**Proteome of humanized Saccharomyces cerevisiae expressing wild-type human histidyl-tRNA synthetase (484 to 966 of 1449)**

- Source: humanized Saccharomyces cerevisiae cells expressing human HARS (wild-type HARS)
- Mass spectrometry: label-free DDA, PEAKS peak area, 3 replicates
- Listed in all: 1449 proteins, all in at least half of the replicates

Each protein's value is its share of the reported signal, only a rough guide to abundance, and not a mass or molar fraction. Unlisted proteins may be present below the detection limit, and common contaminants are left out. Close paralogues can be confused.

rank	gene name	description	share (ppm)	detected in
484	RPL42B	Large ribosomal subunit protein eL42B	110	3/3
485	YML131W	Uncharacterized membrane protein YML131W	110	3/3
486	GDI1	Rab GDP-dissociation inhibitor	110	3/3
487	ADH5	Alcohol dehydrogenase 5	110	3/3
488	PHB1	Prohibitin-1	110	3/3
489	CHS6	Chitin biosynthesis protein CHS6	110	3/3
490	ETR1	Enoyl-[acyl-carrier-protein] reductase, mitochondrial	110	3/3
491	PYC1	Pyruvate carboxylase 1	110	3/3
492	MGE1	GrpE protein homolog, mitochondrial	110	3/3
493	RGI1	Respiratory growth induced protein 1	110	3/3
494	SEC17	Alpha-soluble NSF attachment protein	110	3/3
495	PUT2	Delta-1-pyrroline-5-carboxylate dehydrogenase, mitochondrial	100	3/3
496	GFA1	Glutamine--fructose-6-phosphate aminotransferase [isomerizing]	100	3/3
497	OM45	Mitochondrial outer membrane protein OM45	100	3/3
498	PRE7	Proteasome subunit beta type-6	100	3/3
499	GPP2	Glycerol-1-phosphate phosphohydrolase 2	100	3/3
500	AIM9	Altered inheritance of mitochondria protein 9, mitochondrial	100	3/3
501	PRT1	Eukaryotic translation initiation factor 3 subunit B	100	3/3
502	HRP1	Nuclear polyadenylated RNA-binding protein 4	100	3/3
503	KGD1	2-oxoglutarate dehydrogenase, mitochondrial	100	3/3
504	SCS2	Vesicle-associated membrane protein-associated protein SCS2	99	3/3
505	CAR1	Arginase	96	3/3
506	GGC1	Mitochondrial GTP/GDP carrier protein 1	96	3/3
507	AAC1	ADP,ATP carrier protein 1	95	3/3
508	SER3	D-3-phosphoglycerate dehydrogenase 1	95	3/3
509	BBC1	Myosin tail region-interacting protein MTI1	94	3/3
510	PUB1	Nuclear and cytoplasmic polyadenylated RNA-binding protein PUB1	94	3/3
511	CRP1	Cruciform DNA-recognizing protein 1	94	3/3
512	BCY1	cAMP-dependent protein kinase regulatory subunit	93	3/3
513	ACP1	Acyl carrier protein, mitochondrial	93	3/3
514	RVS167	Reduced viability upon starvation protein 167	92	3/3
515	SRV2	Adenylyl cyclase-associated protein	92	3/3
516	GPD2	Glycerol-3-phosphate dehydrogenase [NAD(+)] 2, mitochondrial	91	3/3
517	FPR3	Peptidyl-prolyl cis-trans isomerase	91	3/3
518	CBR1	NADH-cytochrome b5 reductase 1	90	3/3
519	RPL33A	Large ribosomal subunit protein eL33A	90	3/3
520	RPL24A	Large ribosomal subunit protein eL24A	89	3/3
521	TIF35	Eukaryotic translation initiation factor 3 subunit G	89	3/3
522	PDX1	Pyruvate dehydrogenase complex protein X component, mitochondrial	89	3/3
523	EDE1	EH domain-containing and endocytosis protein 1	89	3/3
524	DSK2	Ubiquitin domain-containing protein DSK2	89	3/3
525	CRN1	Coronin-like protein	89	3/3
526	ARP2	Actin-related protein 2	89	3/3
527	TPS2	Trehalose-phosphatase	89	3/3
528	GCD11	Eukaryotic translation initiation factor 2 subunit gamma	88	3/3
529	CCT3	T-complex protein 1 subunit gamma	88	3/3
530	#CONTAM#K1C9_HUMAN		88	3/3
531	YGL242C	Ankyrin repeat-containing protein YGL242C	88	3/3
532	ALT1	Alanine aminotransferase, mitochondrial	87	3/3
533	CCT2	T-complex protein 1 subunit beta	87	3/3
534	RPT1	26S proteasome regulatory subunit 7 homolog	86	3/3
535	SEC23	Protein transport protein SEC23	86	3/3
536	GIS2	Zinc finger protein GIS2	86	3/3
537	CLU1	Clustered mitochondria protein 1	86	3/3
538	TUB1	Tubulin alpha-1 chain	86	3/3
539	MMS2	Ubiquitin-conjugating enzyme variant MMS2	86	3/3
540	RPT2	26S proteasome regulatory subunit 4 homolog	85	3/3
541	RPT4	26S proteasome subunit RPT4	85	3/3
542	ADE2	Phosphoribosylaminoimidazole carboxylase	85	3/3
543	URA6	Uridylate kinase	84	3/3
544	VMA8	V-type proton ATPase subunit D	84	3/3
545	GLC3	1,4-alpha-glucan-branching enzyme	83	3/3
546	RPL4B	Large ribosomal subunit protein uL4B	83	3/3
547	ARI1	NADPH-dependent aldehyde reductase ARI1	83	3/3
548	RPN8	26S proteasome regulatory subunit RPN8	83	3/3
549	URA4	Dihydroorotase	83	3/3
550	MVD1	Diphosphomevalonate decarboxylase	82	3/3
551	JLP1	Alpha-ketoglutarate-dependent sulfonate dioxygenase	82	3/3
552	PRE6	Proteasome subunit alpha type-4	81	3/3
553	NHP6A	Non-histone chromosomal protein 6A	81	3/3
554	YSA1	ADP-ribose pyrophosphatase	80	3/3
555	RPL24B	Large ribosomal subunit protein eL24B	80	3/3
556	SNU13	13 kDa ribonucleoprotein-associated protein	80	3/3
557	GRE2	NADPH-dependent methylglyoxal reductase GRE2	79	3/3
558	ARG3	Ornithine carbamoyltransferase	78	3/3
559	CCS1	Superoxide dismutase 1 copper chaperone	78	3/3
560	SUI3	Eukaryotic translation initiation factor 2 subunit beta	78	3/3
561	STF2	ATPase-stabilizing factor 15 kDa protein	78	3/3
562	LAP2	Leucine aminopeptidase 2	78	3/3
563	CDC37	Hsp90 co-chaperone Cdc37	77	3/3
564	RPS21A	Small ribosomal subunit protein eS21A	77	3/3
565	GRX3	Monothiol glutaredoxin-3	76	3/3
566	UBC1	Ubiquitin-conjugating enzyme E2 1	76	3/3
567	QRI1	UDP-N-acetylglucosamine pyrophosphorylase	76	3/3
568	FAA4	Long-chain-fatty-acid--CoA ligase 4	75	3/3
569	YJR096W	Uncharacterized oxidoreductase YJR096W	75	3/3
570	RNR2	Ribonucleoside-diphosphate reductase small chain 1	75	3/3
571	SEC27	Coatomer subunit beta'	74	3/3
572	BNA6	Nicotinate-nucleotide pyrophosphorylase [carboxylating]	73	3/3
573	KAP123	Importin subunit beta-4	73	3/3
574	TMA10	Translation machinery-associated protein 10	73	3/3
575	TIF11	Eukaryotic translation initiation factor 1A	71	3/3
576	SHB17	Sedoheptulose 1,7-bisphosphatase	71	3/3
577	ATP16	ATP synthase subunit delta, mitochondrial	70	3/3
578	TCP1	T-complex protein 1 subunit alpha	70	3/3
579	MDH3	Malate dehydrogenase, peroxisomal	70	3/3
580	SRP1	Importin subunit alpha	70	3/3
581	RIM1	Single-stranded DNA-binding protein RIM1, mitochondrial	70	3/3
582	YPT1	GTP-binding protein YPT1	69	3/3
583	SSO2	Protein SSO2	69	3/3
584	YGR130C	Uncharacterized protein YGR130C	68	3/3
585	MES1	Methionine--tRNA ligase, cytoplasmic	68	3/3
586	RPL31A	Large ribosomal subunit protein eL31A	67	3/3
587	AIP1	Actin-interacting protein 1	67	3/3
588	RAS2	Ras-like protein 2	67	3/3
589	TIM9	Mitochondrial import inner membrane translocase subunit TIM9	67	3/3
590	NPL6	Chromatin structure-remodeling complex subunit RSC7	66	3/3
591	SFA1	S-(hydroxymethyl)glutathione dehydrogenase	66	3/3
592	PRP16	Pre-mRNA-splicing factor ATP-dependent RNA helicase PRP16	66	3/3
593	CAP1	F-actin-capping protein subunit alpha	66	3/3
594	RBL2	Tubulin-specific chaperone A	66	3/3
595	YJL055W	LOG family protein YJL055W	64	3/3
596	RPL21A	Large ribosomal subunit protein eL21A	64	3/3
597	GAR1	H/ACA ribonucleoprotein complex subunit GAR1	63	3/3
598	VPH1	V-type proton ATPase subunit a, vacuolar isoform	63	3/3
599	IMD2	Inosine-5'-monophosphate dehydrogenase 2	62	3/3
600	RPL7B	Large ribosomal subunit protein uL30B	62	3/3
601	CCP1	Cytochrome c peroxidase, mitochondrial	62	3/3
602	YKT6	Synaptobrevin homolog YKT6	61	3/3
603	NEW1	[NU+] prion formation protein 1	61	3/3
604	HFA1	Acetyl-CoA carboxylase, mitochondrial	61	3/3
605	AHA1	Hsp90 co-chaperone AHA1	60	3/3
606	FUN12	Eukaryotic translation initiation factor 5B	59	3/3
607	YPR127W	Putative pyridoxal reductase	59	3/3
608	MAP2	Methionine aminopeptidase 2	59	3/3
609	AIM45	Probable electron transfer flavoprotein subunit alpha, mitochondrial	58	3/3
610	CIS3	Cell wall mannoprotein CIS3	58	3/3
611	VAC8	Vacuolar protein 8	58	3/3
612	PRC1	Carboxypeptidase Y	58	3/3
613	SUI2	Eukaryotic translation initiation factor 2 subunit alpha	58	3/3
614	SUP45	Eukaryotic peptide chain release factor subunit 1	57	3/3
615	SUP35	Eukaryotic peptide chain release factor GTP-binding subunit	57	3/3
616	ERG6	Sterol 24-C-methyltransferase ERG6	57	3/3
617	RPS30A	Small ribosomal subunit protein eS30A	57	3/3
618	CCT7	T-complex protein 1 subunit eta	57	3/3
619	SPT16	FACT complex subunit SPT16	57	3/3
620	PRE1	Proteasome subunit beta type-4	56	3/3
621	HXT7	High-affinity hexose transporter HXT7	56	3/3
622	YPT7	Ypt/Rab-type GTPase YPT7	56	3/3
623	NSR1	Nuclear localization sequence-binding protein	56	3/3
624	AMS1	Alpha-mannosidase	56	3/3
625	PRE9	Proteasome subunit alpha type-3	55	3/3
626	ADE4	Amidophosphoribosyltransferase	55	3/3
627	YMR090W	UPF0659 protein YMR090W	55	3/3
628	RHO1	GTP-binding protein RHO1	55	3/3
629	TPM2	Tropomyosin-2	55	3/3
630	SAM4	Homocysteine S-methyltransferase 2	54	3/3
631	SPT6	Transcription elongation factor SPT6	54	3/3
632	HXT3	Low-affinity glucose transporter HXT3	54	3/3
633	GLC7	Serine/threonine-protein phosphatase PP1-2	54	3/3
634	LSB1	LAS seventeen-binding protein 1	54	3/3
635	URA8	CTP synthase 2	54	3/3
636	YMR196W	Uncharacterized protein YMR196W	53	3/3
637	RAD23	UV excision repair protein RAD23	53	3/3
638	MAP1	Methionine aminopeptidase 1	53	3/3
639	DLD1	D-lactate dehydrogenase [cytochrome] 1, mitochondrial	53	3/3
640	TUM1	Thiosulfate sulfurtransferase TUM1	52	3/3
641	AIM41	Altered inheritance of mitochondria protein 41, mitochondrial	52	3/3
642	REE1	Regulation of enolase protein 1	52	3/3
643	TOM40	Mitochondrial import receptor subunit TOM40	52	3/3
644	DBP5	ATP-dependent RNA helicase DBP5	52	3/3
645	CCT5	T-complex protein 1 subunit epsilon	52	3/3
646	SLA1	Actin cytoskeleton-regulatory complex protein SLA1	51	3/3
647	RPL9A	Large ribosomal subunit protein uL6A	51	3/3
648	NAP1	Nucleosome assembly protein	51	3/3
649	ARP3	Actin-related protein 3	51	3/3
650	UBP6	Ubiquitin carboxyl-terminal hydrolase 6	51	3/3
651	GTT1	Glutathione S-transferase 1	50	3/3
652	SFM1	Protein arginine N-methyltransferase SFM1	50	3/3
653	POB3	FACT complex subunit POB3	50	3/3
654	ESS1	Peptidyl-prolyl cis-trans isomerase ESS1	50	3/3
655	HSP30	30 kDa heat shock protein	49	3/3
656	SHP1	UBX domain-containing protein 1	49	3/3
657	MNP1	Large ribosomal subunit protein bL12m	49	3/3
658	PDC5	Pyruvate decarboxylase isozyme 2	49	3/3
659	FPR2	Peptidyl-prolyl cis-trans isomerase FPR2	49	3/3
660	RPL26B	Large ribosomal subunit protein uL24B	49	3/3
661	YHR112C	Uncharacterized trans-sulfuration enzyme YHR112C	48	3/3
662	CPS1	Carboxypeptidase S	48	3/3
663	CRH1	Congo red hypersensitive protein 1	48	3/3
664	RPL26A	Large ribosomal subunit protein uL24A	47	3/3
665	FUR1	Uracil phosphoribosyltransferase	47	3/3
666	HMO1	High mobility group protein 1	47	3/3
667	RTN2	Reticulon-like protein 2	47	3/3
668	PLB1	Lysophospholipase 1	47	3/3
669	PET10	Protein PET10	47	3/3
670	RVS161	Reduced viability upon starvation protein 161	46	3/3
671	MTC1	Maintenance of telomere capping protein 1	46	3/3
672	SKP1	Suppressor of kinetochore protein 1	46	3/3
673	KGD2	Dihydrolipoyllysine-residue succinyltransferase component of 2-oxoglutarate dehydrogenase complex, mitochondrial	46	3/3
674	BNA5	Kynureninase	46	3/3
675	DBP2	ATP-dependent RNA helicase DBP2	46	3/3
676	TRX3	Thioredoxin-3, mitochondrial	46	3/3
677	RPN2	26S proteasome regulatory subunit RPN2	45	3/3
678	DHH1	ATP-dependent RNA helicase DHH1	45	3/3
679	RPL9B	Large ribosomal subunit protein uL6B	45	3/3
680	YKE2	Prefoldin subunit 6	45	3/3
681	EBP2	rRNA-processing protein EBP2	45	2/3
682	IDI1	Isopentenyl-diphosphate delta-isomerase	45	3/3
683	SEC14	SEC14 cytosolic factor	44	3/3
684	RPN10	26S proteasome regulatory subunit RPN10	44	3/3
685	VMA7	V-type proton ATPase subunit F	43	3/3
686	THO1	Protein THO1	43	3/3
687	PRS1	Ribose-phosphate pyrophosphokinase 1	43	3/3
688	YNL247W	Cysteine--tRNA ligase	43	3/3
689	ERV25	Endoplasmic reticulum vesicle protein 25	43	3/3
690	SEC24	Protein transport protein SEC24	43	3/3
691	HCH1	Hsp90 co-chaperone HCH1	42	3/3
692	AIM29	Altered inheritance rate of mitochondria protein 29	42	3/3
693	ECM15	UPF0045 protein ECM15	42	3/3
694	RET2	Coatomer subunit delta	42	3/3
695	SVF1	Ceramide-binding protein SVF1	42	3/3
696	CCT8	T-complex protein 1 subunit theta	41	3/3
697	PHB2	Prohibitin-2	41	3/3
698	RPN1	26S proteasome regulatory subunit RPN1	41	3/3
699	LSB3	LAS seventeen-binding protein 3	41	3/3
700	EMP24	Endosomal protein P24B	41	3/3
701	LIA1	Deoxyhypusine hydroxylase	41	3/3
702	MIR1	Mitochondrial phosphate carrier protein	41	3/3
703	ARC15	Actin-related protein 2/3 complex subunit 5	40	3/3
704	TCB1	Tricalbin-1	40	3/3
705	CCT6	T-complex protein 1 subunit zeta	40	3/3
706	CIR1	Probable electron transfer flavoprotein subunit beta	39	3/3
707	GCS1	ADP-ribosylation factor GTPase-activating protein GCS1	39	3/3
708	RPC40	DNA-directed RNA polymerases I and III subunit RPAC1	39	3/3
709	SEC13	Protein transport protein SEC13	39	3/3
710	ZTA1	Probable quinone oxidoreductase	39	3/3
711	ISD11	Protein ISD11	39	3/3
712	RPT3	26S proteasome regulatory subunit 6B homolog	38	3/3
713	DST1	Transcription elongation factor S-II	38	3/3
714	TMA22	Translation machinery-associated protein 22	38	3/3
715	NOP58	Nucleolar protein 58	38	3/3
716	IRC24	Benzil reductase ((S)-benzoin forming) IRC24	37	3/3
717	RPO26	DNA-directed RNA polymerases I, II, and III subunit RPABC2	37	3/3
718	MCK1	Protein kinase MCK1	37	3/3
719	HEM2	Delta-aminolevulinic acid dehydratase	37	3/3
720	RLI1	Translation initiation factor RLI1	36	3/3
721	SEC21	Coatomer subunit gamma	36	3/3
722	UBC4	Ubiquitin-conjugating enzyme E2 4	36	3/3
723	STF1	F(1)-ATPase inhibitor STF1, mitochondrial	36	3/3
724	GND2	6-phosphogluconate dehydrogenase, decarboxylating 2	36	3/3
725	YMR074C	Uncharacterized protein YMR074C	35	3/3
726	YBL036C	Pyridoxal phosphate homeostasis protein	35	3/3
727	SPF1	Endoplasmic reticulum transmembrane helix translocase	35	3/3
728	SDS22	Protein phosphatase 1 regulatory subunit SDS22	35	3/3
729	PTC2	Protein phosphatase 2C homolog 2	35	3/3
730	CBF5	H/ACA ribonucleoprotein complex subunit CBF5	34	3/3
731	UGA2	Succinate-semialdehyde dehydrogenase [NADP(+)]	34	3/3
732	YMR027W	Damage-control phosphatase YMR027W	34	3/3
733	SEC4	Ras-related protein SEC4	34	3/3
734	ZPR1	Zinc finger chaperone ZPR1	34	3/3
735	CDC3	Cell division control protein 3	34	3/3
736	RPT6	26S proteasome regulatory subunit 8 homolog	34	3/3
737	HTZ1	Histone H2A.Z	34	3/3
738	ALO1	D-arabinono-1,4-lactone oxidase	34	3/3
739	LHP1	La protein homolog	34	3/3
740	URA7	CTP synthase 1	34	3/3
741	NHP6B	Non-histone chromosomal protein 6B	33	3/3
742	DLD2	D-2-hydroxyglutarate--pyruvate transhydrogenase DLD2	33	3/3
743	GSF2	Glucose-signaling factor 2	33	3/3
744	NCL1	Multisite-specific tRNA:(cytosine-C(5))-methyltransferase	33	3/3
745	#CONTAM#K1C15_SHEEP		33	3/3
746	WBP1	Dolichyl-diphosphooligosaccharide--protein glycosyltransferase subunit WBP1	33	3/3
747	ATX1	Copper chaperone ATX1	33	3/3
748	YBR056W	Uncharacterized glycosyl hydrolase YBR056W	33	3/3
749	CUB1	Cu(2+) suppressing and bleomycin sensitive protein 1	32	3/3
750	TIM50	Mitochondrial import inner membrane translocase subunit TIM50	32	3/3
751	PUP1	Proteasome subunit beta type-2	32	3/3
752	EMI2	Putative glucokinase-2	32	3/3
753	RPL14B	Large ribosomal subunit protein eL14B	32	3/3
754	PUP3	Proteasome subunit beta type-3	32	3/3
755	UBC13	Ubiquitin-conjugating enzyme E2 13	32	3/3
756	AYR1	NADPH-dependent 1-acyldihydroxyacetone phosphate reductase	32	3/3
757	GDB1	Glycogen debranching enzyme	32	3/3
758	HAM1	Inosine triphosphate pyrophosphatase	32	3/3
759	NUP2	Nucleoporin NUP2	32	3/3
760	FPR4	FK506-binding protein 4	31	3/3
761	RDI1	Rho GDP-dissociation inhibitor	31	3/3
762	NFS1	Cysteine desulfurase, mitochondrial	31	3/3
763	SEC26	Coatomer subunit beta	31	3/3
764	SAR1	Small COPII coat GTPase SAR1	31	3/3
765	NIT3	Omega-amidase NIT3	31	3/3
766	PRE3	Proteasome subunit beta type-1	31	3/3
767	MDJ1	DnaJ homolog 1, mitochondrial	30	3/3
768	COX6	Cytochrome c oxidase subunit 6, mitochondrial	30	3/3
769	FDC1	Ferulic acid decarboxylase 1	30	3/3
770	PMT2	Dolichyl-phosphate-mannose--protein mannosyltransferase 2	29	3/3
771	RPL14A	Large ribosomal subunit protein eL14A	29	2/3
772	GLC8	Protein GLC8	29	3/3
773	RIB5	Riboflavin synthase	29	3/3
774	TOS1	Probable circularly permuted 1,3-beta-glucanase TOS1	29	3/3
775	PRE4	Proteasome subunit beta type-7	29	3/3
776	NNR2	ATP-dependent (S)-NAD(P)H-hydrate dehydratase	28	3/3
777	RNQ1	[PIN+] prion protein RNQ1	28	3/3
778	SNF7	Vacuolar-sorting protein SNF7	27	3/3
779	POL30	Proliferating cell nuclear antigen	26	3/3
780	RPO21	DNA-directed RNA polymerase II subunit RPB1	26	3/3
781	NFU1	NifU-like protein, mitochondrial	26	3/3
782	RPL36B	Large ribosomal subunit protein eL36B	26	3/3
783	MAM33	Mitochondrial acidic protein MAM33	26	3/3
784	CCT4	T-complex protein 1 subunit delta	26	3/3
785	NIP1	Eukaryotic translation initiation factor 3 subunit C	26	3/3
786	TIF6	Eukaryotic translation initiation factor 6	26	3/3
787	RRP5	rRNA biogenesis protein RRP5	26	3/3
788	PAN5	2-dehydropantoate 2-reductase	26	3/3
789	ARC18	Actin-related protein 2/3 complex subunit 3	25	3/3
790	MIA40	Mitochondrial intermembrane space import and assembly protein 40	25	3/3
791	PCM1	Phosphoacetylglucosamine mutase	25	3/3
792	PIN3	[PSI+] inducibility protein 3	25	3/3
793	FMP52	Protein FMP52, mitochondrial	25	3/3
794	RSP5	E3 ubiquitin-protein ligase RSP5	25	3/3
795	YAR1	Ankyrin repeat-containing protein YAR1	25	3/3
796	ACH1	Acetyl-CoA hydrolase	25	3/3
797	SOL4	6-phosphogluconolactonase 4	25	3/3
798	YPT52	GTP-binding protein YPT52	25	3/3
799	YKR018C	IML2-like protein YKR018C	24	3/3
800	SDS24	Protein SDS24	24	3/3
801	SAC1	Phosphatidylinositol-3-phosphatase SAC1	24	3/3
802	GPM2	Phosphoglycerate mutase 2	24	3/3
803	NTH1	Cytosolic neutral trehalase	24	3/3
804	YHR138C	Uncharacterized protein YHR138C	24	3/3
805	GRX4	Monothiol glutaredoxin-4	24	3/3
806	EXG1	Glucan 1,3-beta-glucosidase I/II	24	3/3
807	RPL21B	Large ribosomal subunit protein eL21B	24	3/3
808	TIM44	Mitochondrial import inner membrane translocase subunit TIM44	24	3/3
809	AKR1	Palmitoyltransferase AKR1	24	3/3
810	DCS2	Inactive diphosphatase DCS2	23	3/3
811	CAJ1	Protein CAJ1	23	3/3
812	COX4	Cytochrome c oxidase subunit 4, mitochondrial	23	3/3
813	RVB2	RuvB-like protein 2	23	3/3
814	RPS9B	Small ribosomal subunit protein uS4B	23	3/3
815	RPL33B	Large ribosomal subunit protein eL33B	23	3/3
816	RPL13B	Large ribosomal subunit protein eL13B	23	3/3
817	DOG2	2-deoxyglucose-6-phosphate phosphatase 2	23	3/3
818	NUM1	Nuclear migration protein NUM1	23	3/3
819	YDL086W	Putative carboxymethylenebutenolidase	23	3/3
820	UTP14	U3 small nucleolar RNA-associated protein 14	22	3/3
821	ATP5	ATP synthase subunit 5, mitochondrial	22	3/3
822	GCN20	Protein GCN20	22	3/3
823	ELF1	Transcription elongation factor 1	22	3/3
824	MAS2	Mitochondrial-processing peptidase subunit alpha	22	3/3
825	YPR172W	Pyridoxamine 5'-phosphate oxidase homolog	22	3/3
826	CAP2	F-actin-capping protein subunit beta	22	3/3
827	YGR054W	Eukaryotic translation initiation factor 2A	22	3/3
828	GBP2	Serine/arginine (SR)-type shuttling mRNA binding protein GBP2	22	3/3
829	TRP4	Anthranilate phosphoribosyltransferase	22	3/3
830	MDM38	Mitochondrial distribution and morphology protein 38	22	3/3
831	HOG1	Mitogen-activated protein kinase HOG1	22	3/3
832	ARB1	ABC transporter ATP-binding protein ARB1	22	3/3
833	SSD1	Protein SSD1	21	3/3
834	SPT5	Transcription elongation factor SPT5	21	3/3
835	LSM6	LSM complex subunit LSM6	21	3/3
836	ERG26	Sterol-4-alpha-carboxylate 3-dehydrogenase ERG26, decarboxylating	20	3/3
837	GGA2	ADP-ribosylation factor-binding protein GGA2	20	3/3
838	RPN7	26S proteasome regulatory subunit RPN7	20	3/3
839	YNL108C	Uncharacterized protein YNL108C	20	3/3
840	EUG1	Protein disulfide-isomerase EUG1	20	3/3
841	SIP18	Protein SIP18	20	3/3
842	SOL2	6-phosphogluconolactonase-like protein 2	20	3/3
843	TUB3	Tubulin alpha-3 chain	20	3/3
844	COQ5	2-methoxy-6-polyprenyl-1,4-benzoquinol methylase, mitochondrial	19	3/3
845	RPN5	26S proteasome regulatory subunit RPN5	19	3/3
846	PMT1	Dolichyl-phosphate-mannose--protein mannosyltransferase 1	19	3/3
847	DUT1	Deoxyuridine 5'-triphosphate nucleotidohydrolase	19	3/3
848	RPL29	Large ribosomal subunit protein eL29	19	3/3
849	PEP1	Vacuolar protein sorting/targeting protein VPS10	19	3/3
850	PCS60	Oxalate--CoA ligase	19	3/3
851	HEK2	Heterogeneous nuclear rnp K-like protein 2	19	3/3
852	RFA2	Replication factor A protein 2	18	3/3
853	DEF1	RNA polymerase II degradation factor 1	18	3/3
854	MDY2	Ubiquitin-like protein MDY2	18	3/3
855	SCD6	Protein SCD6	18	3/3
856	SYP1	Suppressor of yeast profilin deletion	18	3/3
857	GCN1	eIF-2-alpha kinase activator GCN1	18	3/3
858	NAB2	Nuclear polyadenylated RNA-binding protein NAB2	18	3/3
859	RAD50	DNA repair protein RAD50	18	3/3
860	SLC1	1-acyl-sn-glycerol-3-phosphate acyltransferase	18	3/3
861	DOG1	2-deoxyglucose-6-phosphate phosphatase 1	18	3/3
862	PHO88	SRP-independent targeting protein 3	18	3/3
863	RET3	Coatomer subunit zeta	18	3/3
864	RVB1	RuvB-like protein 1	18	3/3
865	RDL2	Thiosulfate sulfurtransferase RDL2, mitochondrial	18	3/3
866	CDC12	Cell division control protein 12	18	3/3
867	GPX2	Glutathione peroxidase-like peroxiredoxin 2	18	3/3
868	RNA1	Ran GTPase-activating protein 1	17	3/3
869	MCA1	Metacaspase-1	17	3/3
870	SSO1	Protein SSO1	17	3/3
871	TMA20	Translation machinery-associated protein 20	17	3/3
872	TOM22	Mitochondrial import receptor subunit TOM22	17	3/3
873	RPL37B	Large ribosomal subunit protein eL37B	17	3/3
874	TUP1	General transcriptional corepressor TUP1	17	3/3
875	COX12	Cytochrome c oxidase subunit 12, mitochondrial	17	3/3
876	SWE1	Mitosis inhibitor protein kinase SWE1	17	2/3
877	GRX5	Monothiol glutaredoxin-5, mitochondrial	17	3/3
878	NCE102	Non-classical export protein 2	17	3/3
879	SRP21	Signal recognition particle subunit SRP21	17	3/3
880	PDR16	Phosphatidylinositol transfer protein PDR16	17	3/3
881	GLO1	Glyoxalase I	17	3/3
882	NSP1	Nucleoporin NSP1	16	3/3
883	IMD4	Inosine-5'-monophosphate dehydrogenase 4	16	3/3
884	PUS1	tRNA pseudouridine synthase 1	16	3/3
885	WWM1	WW domain-containing protein WWM1	16	3/3
886	DUR1,2	Urea amidolyase	16	3/3
887	GSH2	Glutathione synthetase GSH2	16	3/3
888	SUR7	Protein SUR7	16	3/3
889	PAN1	Actin cytoskeleton-regulatory complex protein PAN1	16	3/3
890	VTC2	Vacuolar transporter chaperone complex subunit 2	16	3/3
891	NDE1	External NADH-ubiquinone oxidoreductase 1, mitochondrial	15	3/3
892	RPB10	DNA-directed RNA polymerases I, II, and III subunit RPABC5	15	3/3
893	YMR321C	Putative uncharacterized protein YMR321C	15	3/3
894	HEM15	Ferrochelatase, mitochondrial	15	3/3
895	MGM101	Mitochondrial genome maintenance protein MGM101	15	3/3
896	CKB1	Casein kinase II subunit beta	15	3/3
897	PMU1	Probable phosphoglycerate mutase PMU1	15	2/3
898	LTP1	Low molecular weight phosphotyrosine protein phosphatase	15	3/3
899	TRM1	tRNA (guanine(26)-N(2))-dimethyltransferase, mitochondrial	15	3/3
900	PRE2	Proteasome subunit beta type-5	15	3/3
901	PIM1	Lon protease homolog, mitochondrial	15	3/3
902	RPN11	Ubiquitin carboxyl-terminal hydrolase RPN11	14	3/3
903	DNM1	Dynamin-related protein DNM1	14	3/3
904	ARC35	Actin-related protein 2/3 complex subunit 2	14	3/3
905	STR3	Cystathionine beta-lyase	14	3/3
906	RPL31B	Large ribosomal subunit protein eL31B	14	3/3
907	TMA7	Translation machinery-associated protein 7	14	3/3
908	RPL15B	Large ribosomal subunit protein eL15B	14	3/3
909	ATG42	Vacuolar serine-type carboxypeptidase ATG42	14	2/3
910	GAD1	Glutamate decarboxylase	14	3/3
911	ERG12	Mevalonate kinase	14	3/3
912	AAP1	Alanine/arginine aminopeptidase	14	3/3
913	TPD3	Protein phosphatase PP2A regulatory subunit A	14	3/3
914	CRM1	Exportin-1	14	3/3
915	TAF14	Transcription initiation factor TFIID subunit 14	14	3/3
916	EMP47	Protein EMP47	14	3/3
917	CUE5	Ubiquitin-binding protein CUE5	14	3/3
918	ECM14	Inactive metallocarboxypeptidase ECM14	14	3/3
919	KRE2	Glycolipid 2-alpha-mannosyltransferase	14	3/3
920	RHO3	GTP-binding protein RHO3	14	3/3
921	SEC63	Protein translocation protein SEC63	13	3/3
922	SEC61	Protein transport protein SEC61	13	3/3
923	ERR1	Enolase-related protein 1	13	3/3
924	YME2	Mitochondrial escape protein 2	13	3/3
925	YPR148C	Uncharacterized protein YPR148C	13	3/3
926	MIX14	Mitochondrial intermembrane space cysteine motif-containing protein MIX14	13	3/3
927	TIM13	Mitochondrial import inner membrane translocase subunit TIM13	13	3/3
928	NOP13	Nucleolar protein 13	13	3/3
929	NIF3	NGG1-interacting factor 3	13	3/3
930	PAN6	Pantoate--beta-alanine ligase	13	3/3
931	YIP3	Prenylated Rab acceptor 1	13	3/3
932	UTR2	Congo red hypersensitive protein 2	12	3/3
933	NQM1	Transaldolase NQM1	12	3/3
934	FMP41	Oxaloacetate tautomerase FMP41, mitochondrial	12	3/3
935	FCY1	Cytosine deaminase	12	3/3
936	RPB2	DNA-directed RNA polymerase II subunit RPB2	12	3/3
937	SDH1	Succinate dehydrogenase [ubiquinone] flavoprotein subunit, mitochondrial	12	3/3
938	YHB1	Flavohemoprotein	12	3/3
939	KAP95	Importin subunit beta-1	12	3/3
940	NUG1	Nuclear GTP-binding protein NUG1	12	3/3
941	MET1	Uroporphyrinogen-III C-methyltransferase	12	3/3
942	SHE10	Outer spore wall assembly protein SHE10	12	3/3
943	ECM4	Glutathione S-transferase omega-like 2	12	3/3
944	STE23	A-factor-processing enzyme	12	3/3
945	RNY1	Ribonuclease T2-like	12	3/3
946	FOL2	GTP cyclohydrolase 1	12	3/3
947	MIC60	MICOS complex subunit MIC60	12	3/3
948	GSC2	1,3-beta-glucan synthase component GSC2	12	3/3
949	YJU3	Monoglyceride lipase	12	3/3
950	NAS6	Probable 26S proteasome regulatory subunit p28	12	3/3
951	UTH1	Probable secreted beta-glucosidase UTH1	11	3/3
952	CAF20	Cap-associated protein CAF20	11	3/3
953	ENT3	Epsin-3	11	3/3
954	PTC3	Protein phosphatase 2C homolog 3	11	3/3
955	SRM1	Guanine nucleotide exchange factor SRM1	11	3/3
956	OM14	Mitochondrial outer membrane protein OM14	11	3/3
957	STE24	CAAX prenyl protease 1	11	2/3
958	MIX17	Mitochondrial intermembrane space cysteine motif-containing protein MIX17	11	3/3
959	MPM1	Mitochondrial peculiar membrane protein 1	11	3/3
960	SRY1	L-threo-3-hydroxyaspartate ammonia-lyase	11	3/3
961	YPS1	Aspartic proteinase 3	11	3/3
962	XPT1	Xanthine phosphoribosyltransferase 1	11	3/3
963	VMA6	V-type proton ATPase subunit d	11	3/3
964	YOP1	Protein YOP1	11	3/3
965	YMR178W	Uncharacterized protein YMR178W	11	3/3
966	MRT4	Ribosome assembly factor MRT4	11	3/3